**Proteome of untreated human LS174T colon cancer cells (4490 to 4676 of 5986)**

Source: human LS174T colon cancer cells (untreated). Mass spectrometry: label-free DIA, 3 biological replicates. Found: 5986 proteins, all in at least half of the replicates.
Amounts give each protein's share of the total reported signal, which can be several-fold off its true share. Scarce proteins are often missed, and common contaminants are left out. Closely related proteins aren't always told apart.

| gene | protein id | name | abundance (ppm) | detected in |
| --- | --- | --- | --- | --- |
| STK32C | Q86UX6 | Serine/threonine-protein kinase 32C | 15 | 3/3 |
| ATP8B1 | O43520 | Phospholipid-transporting ATPase IC | 15 | 3/3 |
| WDR11 | Q9BZH6 | WD repeat-containing protein 11 | 15 | 3/3 |
| SLC26A6 | Q9BXS9 | Solute carrier family 26 member 6 | 15 | 3/3 |
| PPP1R9B | Q96SB3 | Neurabin-2 | 15 | 3/3 |
| ENTPD6 | O75354 | Ectonucleoside triphosphate diphosphohydrolase 6 | 15 | 3/3 |
| DHPS | P49366 | Deoxyhypusine synthase | 15 | 3/3 |
| TRUB1 | Q8WWH5 | Pseudouridylate synthase TRUB1 | 15 | 3/3 |
| RCOR1 | Q9UKL0 | REST corepressor 1 | 15 | 3/3 |
| NIT1 | Q86X76 | Deaminated glutathione amidase | 15 | 3/3 |
| TRIP6 | Q15654 | Thyroid receptor-interacting protein 6 | 15 | 3/3 |
| PDCD2 | Q16342 | Programmed cell death protein 2 | 15 | 3/3 |
| MED4 | Q9NPJ6 | Mediator of RNA polymerase II transcription subunit 4 | 15 | 3/3 |
| AKT1 | P31749 | RAC-alpha serine/threonine-protein kinase | 15 | 3/3 |
| ZNF687 | Q8N1G0 | Zinc finger protein 687 | 15 | 3/3 |
| ZWILCH | Q9H900 | Protein zwilch homolog | 15 | 3/3 |
| TMEM201 | Q5SNT2 | Transmembrane protein 201 | 15 | 3/3 |
| BUB1 | O43683 | Mitotic checkpoint serine/threonine-protein kinase BUB1 | 15 | 3/3 |
| PITPNA | Q00169 | Phosphatidylinositol transfer protein alpha isoform | 15 | 3/3 |
| DUSP11 | O75319 | RNA/RNP complex-1-interacting phosphatase | 15 | 3/3 |
| ATXN3 | P54252 | Ataxin-3 | 15 | 3/3 |
| DIABLO | Q9NR28 | Diablo IAP-binding mitochondrial protein | 15 | 3/3 |
| ARHGAP8 | P85298 | Rho GTPase-activating protein 8 | 15 | 3/3 |
| FLYWCH2 | Q96CP2 | FLYWCH family member 2 | 15 | 3/3 |
| CUX1 | P39880 | Homeobox protein cut-like 1 | 15 | 3/3 |
| TGOLN2 | O43493 | Trans-Golgi network integral membrane protein 2 | 15 | 3/3 |
| COIL | P38432 | Coilin | 15 | 3/3 |
| RALBP1 | Q15311 | RalA-binding protein 1 | 15 | 3/3 |
| AGAP1 | Q9UPQ3 | Arf-GAP with GTPase, ANK repeat and PH domain-containing protein 1 | 15 | 3/3 |
| IRAK1 | P51617 | Interleukin-1 receptor-associated kinase 1 | 15 | 3/3 |
| NOTCH1 | P46531 | Neurogenic locus notch homolog protein 1 | 15 | 3/3 |
| STAT5A/STAT5B | P42229 | Signal transducer and activator of transcription 5A | 15 | 3/3 |
| SOWAHC | Q53LP3 | Ankyrin repeat domain-containing protein SOWAHC | 15 | 3/3 |
| C1orf174 | Q8IYL3 | UPF0688 protein C1orf174 | 15 | 3/3 |
| BCL2L1 | Q07817 | Bcl-2-like protein 1 | 15 | 3/3 |
| ZDHHC6 | Q9H6R6 | Palmitoyltransferase ZDHHC6 | 15 | 3/3 |
| CYB561 | P49447 | Transmembrane ascorbate-dependent reductase CYB561 | 15 | 3/3 |
| HAUS6 | Q7Z4H7 | HAUS augmin-like complex subunit 6 | 15 | 3/3 |
| SORBS1 | Q9BX66 | Sorbin and SH3 domain-containing protein 1 | 15 | 3/3 |
| FBXW11 | Q9UKB1 | F-box/WD repeat-containing protein 11 | 15 | 3/3 |
| RANBP6 | O60518 | Ran-binding protein 6 | 15 | 3/3 |
| TRPT1 | Q86TN4 | tRNA 2'-phosphotransferase 1 | 15 | 3/3 |
| C6orf120 | Q7Z4R8 | UPF0669 protein C6orf120 | 15 | 3/3 |
| FAM118B | Q9BPY3 | Protein FAM118B | 15 | 3/3 |
| NEDD4 | P46934 | E3 ubiquitin-protein ligase NEDD4 | 15 | 3/3 |
| POLE | Q07864 | DNA polymerase epsilon catalytic subunit A | 15 | 3/3 |
| PDZK1 | Q5T2W1 | Na(+)/H(+) exchange regulatory cofactor NHE-RF3 | 15 | 3/3 |
| SPRYD7 | Q5W111 | SPRY domain-containing protein 7 | 15 | 3/3 |
| PHF2 | O75151 | Lysine-specific demethylase PHF2 | 15 | 3/3 |
| TXLNG | Q9NUQ3 | Gamma-taxilin | 15 | 3/3 |
| MANEA | Q5SRI9 | Glycoprotein endo-alpha-1,2-mannosidase | 14 | 2/3 |
| DHTKD1 | Q96HY7 | 2-oxoadipate dehydrogenase complex component E1 | 14 | 2/3 |
| NUCB1 | Q02818 | Nucleobindin-1 | 14 | 3/3 |
| SGSM3 | Q96HU1 | Small G protein signaling modulator 3 | 14 | 3/3 |
| XRCC4 | Q13426 | DNA repair protein XRCC4 | 14 | 2/3 |
| OTUD6B | Q8N6M0 | Deubiquitinase OTUD6B | 14 | 3/3 |
| GOLT1B | Q9Y3E0 | Vesicle transport protein GOT1B | 14 | 3/3 |
| SLC35F6 | Q8N357 | Solute carrier family 35 member F6 | 14 | 3/3 |
| VKORC1L1 | Q8N0U8 | Vitamin K epoxide reductase complex subunit 1-like protein 1 | 14 | 3/3 |
| CTSH | P09668 | Pro-cathepsin H | 14 | 3/3 |
| ADGRG1 | Q9Y653 | Adhesion G-protein coupled receptor G1 | 14 | 3/3 |
| DOLK | Q9UPQ8 | Dolichol kinase | 14 | 2/3 |
| TAF4 | O00268 | Transcription initiation factor TFIID subunit 4 | 14 | 3/3 |
| RWDD1 | Q9H446 | RWD domain-containing protein 1 | 14 | 3/3 |
| CEP97 | Q8IW35 | Centrosomal protein of 97 kDa | 14 | 3/3 |
| HAUS5 | O94927 | HAUS augmin-like complex subunit 5 | 14 | 3/3 |
| MYCBP | Q99417 | c-Myc-binding protein | 14 | 3/3 |
| MAD2L1BP | Q15013 | MAD2L1-binding protein | 14 | 2/3 |
| ACSM3 | Q53FZ2 | Acyl-coenzyme A synthetase ACSM3, mitochondrial | 14 | 3/3 |
| NEMP1 | O14524 | Nuclear envelope integral membrane protein 1 | 14 | 3/3 |
| NVL | O15381 | Nuclear valosin-containing protein-like | 14 | 3/3 |
| SLC35A4 | L0R6Q1 | SLC35A4 upstream open reading frame protein | 14 | 3/3 |
| EIF2B3 | Q9NR50 | Translation initiation factor eIF2B subunit gamma | 14 | 3/3 |
| SETX | Q7Z333 | Probable helicase senataxin | 14 | 3/3 |
| RPE | Q96AT9 | Ribulose-phosphate 3-epimerase | 14 | 3/3 |
| ZC3H7A | Q8IWR0 | Zinc finger CCCH domain-containing protein 7A | 14 | 3/3 |
| C2CD5 | Q86YS7 | C2 domain-containing protein 5 | 14 | 3/3 |
| CNOT4 | O95628 | CCR4-NOT transcription complex subunit 4 | 14 | 3/3 |
| MOCS3 | O95396 | Adenylyltransferase and sulfurtransferase MOCS3 | 14 | 3/3 |
| ZCCHC17 | Q9NP64 | Zinc finger CCHC domain-containing protein 17 | 14 | 3/3 |
| PARP14 | Q460N5 | Protein mono-ADP-ribosyltransferase PARP14 | 14 | 3/3 |
| WTAP | Q15007 | Pre-mRNA-splicing regulator WTAP | 14 | 3/3 |
| SLC30A6 | Q6NXT4 | Zinc transporter 6 | 14 | 3/3 |
| MMACHC | Q9Y4U1 | Cyanocobalamin reductase / alkylcobalamin dealkylase | 14 | 3/3 |
| MAPK9 | P45984 | Mitogen-activated protein kinase 9 | 14 | 3/3 |
| HERC4 | Q5GLZ8 | Probable E3 ubiquitin-protein ligase HERC4 | 14 | 3/3 |
| TRIM4 | Q9C037 | E3 ubiquitin-protein ligase TRIM4 | 14 | 3/3 |
| MIOS | Q9NXC5 | GATOR2 complex protein MIOS | 14 | 3/3 |
| STIM2 | Q9P246 | Stromal interaction molecule 2 | 14 | 3/3 |
| PANK3 | Q9H999 | Pantothenate kinase 3 | 14 | 3/3 |
| SERINC3 | Q13530 | Serine incorporator 3 | 14 | 3/3 |
| PUM2 | Q8TB72 | Pumilio homolog 2 | 14 | 3/3 |
| GMNN | O75496 | Geminin | 14 | 3/3 |
| COMMD10 | Q9Y6G5 | COMM domain-containing protein 10 | 14 | 3/3 |
| PTCD1 | O75127 | Pentatricopeptide repeat-containing protein 1, mitochondrial | 14 | 3/3 |
| NTHL1 | P78549 | Endonuclease III-like protein 1 | 14 | 3/3 |
| ARK2N | Q96B23 | Protein ARK2N | 14 | 3/3 |
| MTF2 | Q9Y483 | Metal-response element-binding transcription factor 2 | 14 | 3/3 |
| STXBP4 | Q6ZWJ1 | Syntaxin-binding protein 4 | 14 | 3/3 |
| FAM114A2 | Q9NRY5 | Protein FAM114A2 | 14 | 3/3 |
| RAD51C | O43502 | DNA repair protein RAD51 homolog 3 | 14 | 3/3 |
| SLC25A29 | Q8N8R3 | Mitochondrial basic amino acids transporter | 14 | 2/3 |
| ENTPD2 | Q9Y5L3 | Ectonucleoside triphosphate diphosphohydrolase 2 | 14 | 3/3 |
| EZH2 | Q15910 | Histone-lysine N-methyltransferase EZH2 | 14 | 3/3 |
| ZNF451 | Q9Y4E5 | E3 SUMO-protein ligase ZNF451 | 14 | 3/3 |
| CLU | P10909 | Clusterin | 14 | 3/3 |
| FYCO1 | Q9BQS8 | FYVE and coiled-coil domain-containing protein 1 | 14 | 3/3 |
| SIRT6 | Q8N6T7 | NAD-dependent protein deacylase sirtuin-6 | 14 | 3/3 |
| NECTIN2 | Q92692 | Nectin-2 | 14 | 3/3 |
| KIF16B | Q96L93 | Kinesin-like protein KIF16B | 14 | 3/3 |
| KCT2 | Q8NC54 | Keratinocyte-associated transmembrane protein 2 | 14 | 3/3 |
| FOXP1 | Q9H334 | Forkhead box protein P1 | 14 | 3/3 |
| FAM133B | Q5BKY9 | Protein FAM133B | 14 | 3/3 |
| INPP5K | Q9BT40 | Inositol polyphosphate 5-phosphatase K | 14 | 3/3 |
| PTPN6 | P29350 | Tyrosine-protein phosphatase non-receptor type 6 | 14 | 3/3 |
| GGA2 | Q9UJY4 | ADP-ribosylation factor-binding protein GGA2 | 14 | 3/3 |
| ALKBH2 | Q6NS38 | DNA oxidative demethylase ALKBH2 | 14 | 3/3 |
| CYP4V2 | Q6ZWL3 | Cytochrome P450 4V2 | 14 | 2/3 |
| STXBP1 | P61764 | Syntaxin-binding protein 1 | 14 | 3/3 |
| BRD1 | O95696 | Bromodomain-containing protein 1 | 14 | 2/3 |
| TAF7 | Q15545 | Transcription initiation factor TFIID subunit 7 | 14 | 3/3 |
| MRS2 | Q9HD23 | Magnesium transporter MRS2 homolog, mitochondrial | 14 | 3/3 |
| ATF7 | P17544 | Cyclic AMP-dependent transcription factor ATF-7 | 14 | 3/3 |
| SLC9A6 | Q92581 | Sodium/hydrogen exchanger 6 | 14 | 3/3 |
| NME6 | O75414 | Nucleoside diphosphate kinase 6 | 14 | 3/3 |
| TRMU | O75648 | Mitochondrial tRNA-specific 2-thiouridylase 1 | 14 | 2/3 |
| UBE2R2 | Q712K3 | Ubiquitin-conjugating enzyme E2 R2 | 14 | 3/3 |
| PRKRIP1 | Q9H875 | PRKR-interacting protein 1 | 14 | 3/3 |
| ADO | Q96SZ5 | 2-aminoethanethiol dioxygenase | 14 | 3/3 |
| SLC2A1 | P11166 | Solute carrier family 2, facilitated glucose transporter member 1 | 14 | 3/3 |
| SMG8 | Q8ND04 | Nonsense-mediated mRNA decay factor SMG8 | 14 | 3/3 |
| ELOA | Q14241 | Elongin-A | 14 | 3/3 |
| ATRN | O75882 | Attractin | 14 | 3/3 |
| SULT1A1 | P50225 | Sulfotransferase 1A1 | 14 | 3/3 |
| MTMR14 | Q8NCE2 | Phosphatidylinositol-3,5-bisphosphate 3-phosphatase MTMR14 | 14 | 3/3 |
| ASAP1 | Q9ULH1 | Arf-GAP with SH3 domain, ANK repeat and PH domain-containing protein 1 | 14 | 2/3 |
| ACOT11 | Q8WXI4 | Acyl-coenzyme A thioesterase 11 | 14 | 3/3 |
| ARHGAP27 | Q6ZUM4 | Rho GTPase-activating protein 27 | 14 | 3/3 |
| HFE | Q30201 | Hereditary hemochromatosis protein | 14 | 3/3 |
| GCC2 | Q8IWJ2 | GRIP and coiled-coil domain-containing protein 2 | 14 | 3/3 |
| NOMO2 | Q5JPE7 | BOS complex subunit NOMO2 | 14 | 3/3 |
| SKIC3 | Q6PGP7 | Superkiller complex protein 3 | 14 | 3/3 |
| COMMD5 | Q9GZQ3 | COMM domain-containing protein 5 | 14 | 3/3 |
| SNX7 | Q9UNH6 | Sorting nexin-7 | 14 | 3/3 |
| EDAR | Q9UNE0 | Tumor necrosis factor receptor superfamily member EDAR | 14 | 3/3 |
| PLEKHF2 | Q9H8W4 | Pleckstrin homology domain-containing family F member 2 | 14 | 3/3 |
| FAM83B | Q5T0W9 | Protein FAM83B | 14 | 3/3 |
| KLF4 | O43474 | Krueppel-like factor 4 | 14 | 2/3 |
| FANCD2 | Q9BXW9 | Fanconi anemia group D2 protein | 14 | 3/3 |
| ATRX | P46100 | Transcriptional regulator ATRX | 14 | 3/3 |
| RMND5A | Q9H871 | E3 ubiquitin-protein transferase RMND5A | 14 | 3/3 |
| PHF8 | Q9UPP1 | Histone lysine demethylase PHF8 | 14 | 3/3 |
| TOR3A | Q9H497 | Torsin-3A | 14 | 2/3 |
| MFSD1 | Q9H3U5 | Lysosomal dipeptide transporter MFSD1 | 14 | 3/3 |
| NKIRAS2 | Q9NYR9 | NF-kappa-B inhibitor-interacting Ras-like protein 2 | 14 | 2/3 |
| POLR2L | P62875 | DNA-directed RNA polymerases I, II, and III subunit RPABC5 | 14 | 3/3 |
| EHMT2 | Q96KQ7 | Histone-lysine N-methyltransferase EHMT2 | 14 | 3/3 |
| CTDSPL/CTDSP1 | O15194 | CTD small phosphatase-like protein | 14 | 3/3 |
| GINS2 | Q9Y248 | DNA replication complex GINS protein PSF2 | 14 | 3/3 |
| INPPL1 | O15357 | Phosphatidylinositol 3,4,5-trisphosphate 5-phosphatase 2 | 14 | 3/3 |
| SFT2D3 | Q587I9 | Vesicle transport protein SFT2C | 14 | 3/3 |
| ACOX3 | O15254 | Peroxisomal acyl-coenzyme A oxidase 3 | 14 | 3/3 |
| HGH1 | Q9BTY7 | Protein HGH1 homolog | 14 | 3/3 |
| TIMM22 | Q9Y584 | Mitochondrial import inner membrane translocase subunit Tim22 | 14 | 3/3 |
| NDOR1 | Q9UHB4 | NADPH-dependent diflavin oxidoreductase 1 | 14 | 3/3 |
| AP5M1 | Q9H0R1 | AP-5 complex subunit mu-1 | 13 | 2/3 |
| POLR2I | P36954 | DNA-directed RNA polymerase II subunit RPB9 | 13 | 3/3 |
| SLC25A19 | Q5IS35 | Mitochondrial thiamine pyrophosphate carrier | 13 | 3/3 |
| TEFM | Q96QE5 | Transcription elongation factor, mitochondrial | 13 | 3/3 |
| Camk2g | P11730 | Calcium/calmodulin-dependent protein kinase type II subunit gamma | 13 | 3/3 |
| CYB5R4 | Q7L1T6 | Cytochrome b5 reductase 4 | 13 | 3/3 |
| PEX6 | Q13608 | Peroxisomal ATPase PEX6 | 13 | 3/3 |
| CHM | P24386 | Rab proteins geranylgeranyltransferase component A 1 | 13 | 3/3 |
| KDELR1 | P24390 | ER lumen protein-retaining receptor 1 | 13 | 3/3 |
| GALNT5 | Q7Z7M9 | Polypeptide N-acetylgalactosaminyltransferase 5 | 13 | 3/3 |
| PHC3 | Q8NDX5 | Polyhomeotic-like protein 3 | 13 | 3/3 |
| THG1L | Q9NWX6 | Probable tRNA(His) guanylyltransferase | 13 | 3/3 |
| IFIT5 | Q13325 | Interferon-induced protein with tetratricopeptide repeats 5 | 13 | 3/3 |
| PKP4 | Q99569 | Plakophilin-4 | 13 | 3/3 |
| BAAT | Q14032 | Bile acid-CoA:amino acid N-acyltransferase | 13 | 2/3 |
| SLC39A10 | Q9ULF5 | Zinc transporter ZIP10 | 13 | 3/3 |
| SYK | P43405 | Tyrosine-protein kinase SYK | 13 | 3/3 |
| RIOK2 | Q9BVS4 | Serine/threonine-protein kinase RIO2 | 13 | 3/3 |
| PSRC1 | Q6PGN9 | Proline/serine-rich coiled-coil protein 1 | 13 | 3/3 |
| RAB8B | Q92930 | Ras-related protein Rab-8B | 13 | 3/3 |
| NARF | Q9UHQ1 | Nuclear prelamin A recognition factor | 13 | 3/3 |
| CFL2 | Q9Y281 | Cofilin-2 | 13 | 3/3 |